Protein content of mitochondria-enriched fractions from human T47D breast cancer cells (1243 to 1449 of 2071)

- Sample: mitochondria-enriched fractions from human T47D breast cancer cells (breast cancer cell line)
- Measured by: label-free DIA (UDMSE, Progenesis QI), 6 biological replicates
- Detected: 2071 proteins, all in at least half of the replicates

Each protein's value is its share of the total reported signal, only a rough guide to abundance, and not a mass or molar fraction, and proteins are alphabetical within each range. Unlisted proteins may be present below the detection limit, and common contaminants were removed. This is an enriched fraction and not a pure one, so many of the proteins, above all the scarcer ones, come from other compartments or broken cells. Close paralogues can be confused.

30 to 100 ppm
- CD166 antigen (ALCAM); annotated in: cell membrane and cell projection
- Plasma membrane calcium-transporting ATPase 4 (ATP2B4); annotated in: cell membrane and cell projection
- Collagen alpha-1(XXI) chain (COL21A1); annotated in: secreted and extracellular space
- Aspartate--tRNA ligase, mitochondrial (DARS2); annotated in: mitochondrion
- Dynamin-1 (DNM1); annotated in: cell membrane and membrane
- Envoplakin (EVPL); annotated in: cell junction and desmosome
- NEDD4-binding protein 2 (N4BP2); annotated in: cytoplasm
- Nucleoporin NDC1 (NDC1); annotated in: nucleus and nuclear pore complex
- Protein NipSnap homolog 1 (NIPSNAP1); annotated in: mitochondrion
- Homeobox protein NOBOX (NOBOX); annotated in: nucleus
- Nucleoporin p54 (NUP54); annotated in: nucleus and nuclear pore complex
- 28 kDa heat- and acid-stable phosphoprotein (PDAP1)
- Tyrosine-protein phosphatase non-receptor type 1 (PTPN1); annotated in: endoplasmic reticulum
- Telomere-associated protein RIF1 (RIF1); annotated in: nucleus and chromosome
- X-linked retinitis pigmentosa GTPase regulator (RPGR); annotated in: cytoplasm and cytoskeleton
- Large ribosomal subunit protein eL19 (RPL19); annotated in: cytoplasm
- Serpin B7 (SERPINB7); annotated in: cytoplasm
- Superoxide dismutase [Mn], mitochondrial (SOD2); annotated in: mitochondrion
- TGF-beta-activated kinase 1 and MAP3K7-binding protein 2 (TAB2); annotated in: membrane and endosome membrane
- Tumor-associated calcium signal transducer 2 (TACSTD2); annotated in: membrane
- Transient receptor potential cation channel subfamily V member 3 (TRPV3); annotated in: cell membrane and cytoplasm

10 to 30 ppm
- ATP-binding cassette sub-family C member 8 (ABCC8); annotated in: cell membrane
- 3-ketoacyl-CoA thiolase, mitochondrial (ACAA2); annotated in: mitochondrion
- 2-aminomuconic semialdehyde dehydrogenase (ALDH8A1); annotated in: cytoplasm
- Ankyrin repeat domain-containing protein 13B (ANKRD13B); annotated in: cell membrane and late endosome
- tRNA endonuclease ANKZF1 (ANKZF1); annotated in: cytoplasm
- Anoctamin-5 (ANO5); annotated in: endoplasmic reticulum and cell membrane
- AP-2 complex subunit mu (AP2M1); annotated in: cell membrane and membrane
- Adenomatous polyposis coli protein 2 (APC2); annotated in: cytoplasm and cytoskeleton
- Arf-GAP with Rho-GAP domain, ANK repeat and PH domain-containing protein 2 (ARAP2); annotated in: cytoplasm
- Rho guanine nucleotide exchange factor 37 (ARHGEF37)
- Armadillo repeat-containing protein 3 (ARMC3)
- Acid ceramidase (ASAH1); annotated in: lysosome and secreted
- Probable phospholipid-transporting ATPase IIA (ATP9A); annotated in: early endosome membrane and recycling endosome membrane
- Beta-1,3-galactosyltransferase 9 (B3GALT9); annotated in: Golgi
- Bridge-like lipid transfer protein family member 2 (BLTP2); annotated in: cell membrane and endoplasmic reticulum
- Biorientation of chromosomes in cell division protein 1-like 1 (BOD1L1); annotated in: chromosome
- Breast cancer type 1 susceptibility protein (BRCA1); annotated in: nucleus and chromosome
- BRO1 domain-containing protein BROX (BROX); annotated in: nucleus
- Mitotic checkpoint serine/threonine-protein kinase BUB1 beta (BUB1B); annotated in: cytoplasm and nucleus
- Caveolae-associated protein 3 (CAVIN3); annotated in: cytoplasm and membrane
- Leucine-rich repeat transmembrane protein CCDC168 (CCDC168); annotated in: membrane
- Coiled-coil domain-containing protein 40 (CCDC40); annotated in: cytoplasm and cell projection
- T-complex protein 1 subunit epsilon (CCT5); annotated in: cytoplasm and cytoskeleton
- T-complex protein 1 subunit theta (CCT8); annotated in: cytoplasm and cytoskeleton
- CD2-associated protein (CD2AP); annotated in: cytoplasm and cytoskeleton
- Serine/threonine-protein kinase MRCK beta (CDC42BPB); annotated in: cytoplasm and cell membrane
- Cadherin-23 (CDH23); annotated in: cell membrane
- Chromatin remodeling regulator CECR2 (CECR2); annotated in: nucleus
- Cilia- and flagella-associated protein 45 (CFAP45); annotated in: cytoplasm and cytoskeleton
- Cilia- and flagella-associated protein 65 (CFAP65); annotated in: cell projection and cilium
- Cystic fibrosis transmembrane conductance regulator (CFTR); annotated in: apical cell membrane and early endosome membrane
- Chromosome alignment-maintaining phosphoprotein 1 (CHAMP1); annotated in: nucleus and chromosome
- Cytoskeleton-associated protein 2-like (CKAP2L); annotated in: cytoplasm and cytoskeleton
- Cardiomyopathy-associated protein 5 (CMYA5); annotated in: nucleus and sarcoplasmic reticulum
- Collagen alpha-1(XXII) chain (COL22A1); annotated in: secreted and extracellular space
- Collagen alpha-1(XXVII) chain (COL27A1); annotated in: secreted and extracellular space
- Copine-1 (CPNE1); annotated in: nucleus and cytoplasm
- Oxygen-dependent coproporphyrinogen-III oxidase, mitochondrial (CPOX); annotated in: mitochondrion
- Catenin delta-2 (CTNND2); annotated in: nucleus and cell junction
- ATP-dependent RNA helicase DHX58 (DHX58); annotated in: cytoplasm
- Dynein axonemal heavy chain 1 (DNAH1); annotated in: cytoplasm and cytoskeleton
- Dynein axonemal heavy chain 3 (DNAH3); annotated in: cytoplasm and cytoskeleton
- Dynein axonemal heavy chain 8 (DNAH8); annotated in: cytoplasm and cytoskeleton
- Dedicator of cytokinesis protein 11 (DOCK11)
- EF-hand domain-containing family member B (EFHB); annotated in: cytoplasm and cytoskeleton
- EF-hand domain-containing protein 1 (EFHC1); annotated in: cytoplasm and cytoskeleton
- Eukaryotic translation initiation factor 2 subunit 1 (EIF2S1); annotated in: cytoplasm and stress granule
- Zinc phosphodiesterase ELAC protein 2 (ELAC2); annotated in: mitochondrion and nucleus
- Engulfment and cell motility protein 3 (ELMO3); annotated in: cytoplasm
- Echinoderm microtubule-associated protein-like 5 (EML5); annotated in: cytoplasm and cytoskeleton
- E1A-binding protein p400 (EP400/EP400P1); annotated in: nucleus
- Constitutive coactivator of PPAR-gamma-like protein 1 (FAM120A); annotated in: cytoplasm and cell membrane
- Fibrillin-2 (FBN2); annotated in: secreted and extracellular space
- Squalene synthase (FDFT1); annotated in: endoplasmic reticulum
- FYVE, RhoGEF and PH domain-containing protein 5 (FGD5); annotated in: cytoplasm and cytoskeleton
- Fibroblast growth factor receptor 3 (FGFR3); annotated in: cell membrane and cytoplasmic vesicle
- FH2 domain-containing protein 1 (FHDC1); annotated in: cell projection and cilium
- Protein flightless-1 homolog (FLII); annotated in: nucleus and cytoplasm
- Extracellular matrix organizing protein FRAS1 (FRAS1); annotated in: cell membrane
- FRAS1-related extracellular matrix protein 2 (FREM2); annotated in: cell membrane
- FERM domain-containing protein 4B (FRMD4B); annotated in: cytoplasm and cytoskeleton
- Transcriptional repressor p66-alpha (GATAD2A); annotated in: nucleus and chromosome
- Gamma-glutamyl hydrolase (GGH); annotated in: secreted and extracellular space
- N-acetylglucosamine-1-phosphotransferase subunits alpha/beta (GNPTAB); annotated in: Golgi
- Golgi membrane protein 1 (GOLM1); annotated in: Golgi
- Glycerol-3-phosphate dehydrogenase, mitochondrial (GPD2); annotated in: mitochondrion
- Growth factor receptor-bound protein 14 (GRB14); annotated in: cytoplasm and endosome membrane
- Glutamate receptor ionotropic, kainate 3 (GRIK3); annotated in: cell membrane and postsynaptic cell membrane
- Histidine--tRNA ligase, mitochondrial (HARS2); annotated in: mitochondrion
- 3-hydroxyisobutyrate dehydrogenase, mitochondrial (HIBADH); annotated in: mitochondrion
- Heterogeneous nuclear ribonucleoprotein L (HNRNPL); annotated in: nucleus and nucleoplasm
- Basement membrane-specific heparan sulfate proteoglycan core protein (HSPG2); annotated in: secreted and extracellular space
- E3 ubiquitin-protein ligase HUWE1 (HUWE1); annotated in: cytoplasm and nucleus
- Little elongation complex subunit 1 (ICE1); annotated in: nucleus and cajal body
- Interferon-induced helicase C domain-containing protein 1 (IFIH1); annotated in: cytoplasm and nucleus
- Insulin-like growth factor 1 receptor (IGF1R); annotated in: cell membrane
- Integrator complex subunit 6 (INTS6); annotated in: nucleus and chromosome
- Insulin receptor substrate 4 (IRS4); annotated in: cell membrane
- Inositol 1,4,5-trisphosphate-gated calcium channel ITPR1 (ITPR1); annotated in: endoplasmic reticulum and cytoplasmic vesicle
- Histone acetyltransferase KAT8 (KAT8); annotated in: nucleus and chromosome
- Kelch repeat and BTB domain-containing protein 8 (KBTBD8); annotated in: cytoplasm and cytoskeleton
- Kinesin-like protein KIF1C (KIF1C); annotated in: cytoplasm and cytoskeleton
- Kinesin-like protein KIF26A (KIF26A); annotated in: cytoplasm and cytoskeleton
- Chromosome-associated kinesin KIF4A (KIF4A); annotated in: nucleus and cytoplasm
- Kinesin-1 heavy chain (KIF5B); annotated in: cytoplasm and cytoskeleton
- Kinesin-like protein KIFC3 (KIFC3); annotated in: cell junction and adherens junction
- Histone-lysine N-methyltransferase 2A (KMT2A); annotated in: nucleus
- Laminin subunit gamma-2 (LAMC2); annotated in: secreted and extracellular space
- Ligand-dependent nuclear receptor corepressor-like protein (LCORL); annotated in: nucleus
- Leukemia inhibitory factor receptor (LIFR); annotated in: cell membrane and secreted
- Lysophosphatidylcholine acyltransferase 1 (LPCAT1); annotated in: endoplasmic reticulum and Golgi
- Prolow-density lipoprotein receptor-related protein 1 (LRP1); annotated in: cell membrane and membrane
- Membrane-associated guanylate kinase, WW and PDZ domain-containing protein 1 (MAGI1); annotated in: cell junction and tight junction
- Alpha-mannosidase 2 (MAN2A1); annotated in: Golgi
- Microtubule-associated protein 4 (MAP4); annotated in: cytoplasm and cytoskeleton
- MAP/microtubule affinity-regulating kinase 4 (MARK4); annotated in: cytoplasm and cytoskeleton
- Membrane-bound transcription factor site-1 protease (MBTPS1); annotated in: endoplasmic reticulum and Golgi
- Microcephalin (MCPH1); annotated in: cytoplasm and cytoskeleton
- Mediator of RNA polymerase II transcription subunit 17 (MED17); annotated in: nucleus
- Melanoma inhibitory activity protein 2 (MIA2); annotated in: endoplasmic reticulum
- Calcium uptake protein 1, mitochondrial (MICU1); annotated in: mitochondrion
- Large ribosomal subunit protein bL19m (MRPL19); annotated in: mitochondrion
- Large ribosomal subunit protein uL4m (MRPL4); annotated in: mitochondrion
- Myosin-15 (MYH15); annotated in: cytoplasm and myofibril
- Myosin light chain kinase, smooth muscle (MYLK); annotated in: cytoplasm and cell projection
- NBPF family member NBPF1 (NBPF1); annotated in: cytoplasm
- Condensin-2 complex subunit D3 (NCAPD3); annotated in: nucleus
- Nebulin (NEB)
- NACHT, LRR and PYD domains-containing protein 12 (NLRP12); annotated in: cytoplasm
- Non-POU domain-containing octamer-binding protein (NONO); annotated in: nucleus and nucleolus
- Neurogenic locus notch homolog protein 1 (NOTCH1); annotated in: cell membrane and late endosome membrane
- Neuroplastin (NPTN); annotated in: cell membrane and postsynaptic density
- Neuronal cell adhesion molecule (NRCAM); annotated in: cell membrane and cell projection
- tRNA (cytosine(72)-C(5))-methyltransferase NSUN6 (NSUN6); annotated in: cytoplasm
- Nuclear ubiquitous casein and cyclin-dependent kinase substrate 1 (NUCKS1); annotated in: nucleus and chromosome
- Oxysterol-binding protein-related protein 8 (OSBPL8); annotated in: endoplasmic reticulum and nucleus
- Mitochondrial inner membrane protein OXA1L (OXA1L); annotated in: mitochondrion
- Poly(ADP-ribose) glycohydrolase (PARG); annotated in: nucleus and cytoplasm
- Pre-mRNA cleavage complex 2 protein Pcf11 (PCF11); annotated in: nucleus
- Phosphoenolpyruvate carboxykinase [GTP], mitochondrial (PCK2); annotated in: mitochondrion
- Cone cGMP-specific 3',5'-cyclic phosphodiesterase subunit alpha' (PDE6C); annotated in: cell membrane
- Pleckstrin homology-like domain family B member 1 (PHLDB1)
- Progesterone-induced-blocking factor 1 (PIBF1); annotated in: cytoplasm and cytoskeleton
- GPI-anchor transamidase component PIGS (PIGS); annotated in: endoplasmic reticulum
- Phosphatidylinositol 4,5-bisphosphate 3-kinase catalytic subunit gamma isoform (PIK3CG); annotated in: cytoplasm and cell membrane
- Polycystin-1 (PKD1); annotated in: cell membrane and cell projection
- Plakophilin-4 (PKP4); annotated in: cell junction and desmosome
- Pleckstrin-2 (PLEK2); annotated in: cell projection and lamellipodium membrane
- Mitochondrial-processing peptidase subunit beta (PMPCB); annotated in: mitochondrion
- Liprin-alpha-2 (PPFIA2); annotated in: cytoplasm and cell surface
- Pre-mRNA-processing-splicing factor 8 (PRPF8); annotated in: nucleus
- Proteasome activator complex subunit 4 (PSME4); annotated in: cytoplasm and cytosol
- Tyrosine-protein phosphatase non-receptor type 9 (PTPN9); annotated in: cytoplasm
- DNA repair and recombination protein RAD54-like (RAD54L); annotated in: nucleus
- Arginine--tRNA ligase, cytoplasmic (RARS1); annotated in: cytoplasm and cytosol
- Retinol dehydrogenase 13 (RDH13); annotated in: mitochondrion
- Large ribosomal subunit protein uL22 (RPL17); annotated in: cytoplasm
- Small ribosomal subunit protein eS25 (RPS25); annotated in: cytoplasm
- Ryanodine receptor 1 (RYR1); annotated in: sarcoplasmic reticulum membrane
- SAM and SH3 domain-containing protein 1 (SASH1); annotated in: cytoplasm
- Spindle assembly abnormal protein 6 homolog (SASS6); annotated in: cytoplasm and cytoskeleton
- Protein scribble homolog (SCRIB/LRRC1); annotated in: cell membrane and cell junction
- Probable helicase senataxin (SETX); annotated in: nucleus and nucleoplasm
- Splicing factor, proline- and glutamine-rich (SFPQ); annotated in: nucleus and cytoplasm
- Solute carrier family 12 member 7 (SLC12A7); annotated in: cell membrane
- Tricarboxylate transport protein, mitochondrial (SLC25A1); annotated in: mitochondrion
- Mitochondrial glutamate carrier 1 (SLC25A22/SLC25A18); annotated in: mitochondrion
- Solute carrier family 4 member 11 (SLC4A11); annotated in: cell membrane and basolateral cell membrane
- SWI/SNF complex subunit SMARCC2 (SMARCC2); annotated in: nucleus
- Structural maintenance of chromosomes flexible hinge domain-containing protein 1 (SMCHD1); annotated in: chromosome
- snRNA-activating protein complex subunit 4 (SNAPC4); annotated in: nucleus
- Striated muscle preferentially expressed protein kinase (SPEG); annotated in: nucleus
- SRC kinase signaling inhibitor 1 (SRCIN1); annotated in: cytoplasm and cytoskeleton
- Afadin- and alpha-actinin-binding protein (SSX2IP); annotated in: cell junction and adherens junction
- Cohesin subunit SA-1 (STAG1); annotated in: nucleus and chromosome
- Putative stereocilin-like protein (STRCP1/STRC); annotated in: secreted
- SUN domain-containing protein 2 (SUN2); annotated in: nucleus and endosome membrane
- Transcriptional protein SWT1 (SWT1)
- Protein TANC2 (TANC2); annotated in: cell projection and dendritic spine
- TBC1 domain family member 1 (TBC1D1); annotated in: nucleus
- Tectonin beta-propeller repeat-containing protein 1 (TECPR1); annotated in: cytoplasmic vesicle and autophagosome membrane
- tRNA (guanine(6)-N(2))-methyltransferase THUMP3 (THUMPD3); annotated in: cytoplasm
- Rho guanine nucleotide exchange factor TIAM1 (TIAM1); annotated in: cell junction and cell membrane
- Protein O-mannosyl-transferase TMTC1 (TMTC1); annotated in: membrane and endoplasmic reticulum
- TP53-binding protein 1 (TP53BP1); annotated in: nucleus and chromosome
- E3 ubiquitin-protein ligase TRAIP (TRAIP); annotated in: nucleus and nucleoplasm
- Tau-tubulin kinase 2 (TTBK2); annotated in: cell projection and cilium
- Tetratricopeptide repeat protein 6 (TTC6)
- Splicing factor U2AF 65 kDa subunit (U2AF2); annotated in: nucleus
- Nucleolar transcription factor 1 (UBTF); annotated in: nucleus and nucleolus
- UDP-glucose:glycoprotein glucosyltransferase 2 (UGGT2); annotated in: endoplasmic reticulum
- Protein unc-45 homolog A (UNC45A); annotated in: cytoplasm and perinuclear region
- Ubiquitin carboxyl-terminal hydrolase 9X (USP9X); annotated in: cytoplasm and cytosol
- Versican core protein (VCAN); annotated in: secreted and extracellular space
- Deubiquitinating protein VCPIP1 (VCPIP1); annotated in: nucleus and cytoplasm
- Protein virilizer homolog (VIRMA); annotated in: nucleus and nucleoplasm
- Protein KIBRA (WWC1); annotated in: cytoplasm and perinuclear region
- YEATS domain-containing protein 2 (YEATS2); annotated in: nucleus
- Zinc finger B-box domain-containing protein 1 (ZBBX)
- Zinc finger FYVE domain-containing protein 9 (ZFYVE9); annotated in: cytoplasm and early endosome membrane
- Zinc finger MYM-type protein 2 (ZMYM2); annotated in: nucleus
- Zinc finger protein 185 (ZNF185); annotated in: cytoplasm and cytoskeleton
- Zinc finger protein 445 (ZNF445); annotated in: nucleus
- Zinc finger protein 469 (ZNF469); annotated in: nucleus
- Zinc finger protein 585A (ZNF585A); annotated in: nucleus
- Zinc finger protein 700 (ZNF700); annotated in: nucleus